== Trypanosoma cruzi Tc00.1047053503849.60, fumarate reductase (NADH) [Q4D779] ==

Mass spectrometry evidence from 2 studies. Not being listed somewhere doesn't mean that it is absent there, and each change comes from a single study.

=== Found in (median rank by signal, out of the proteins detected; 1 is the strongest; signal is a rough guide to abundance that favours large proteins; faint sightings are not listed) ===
- epimastigotes  #150 of 7500 (1 study)
- trypomastigotes  #200 of 3400 (1 study)
- amastigotes  #310 of 4700 (1 study)
- cultured cells  #1200 of 1900 (1 study)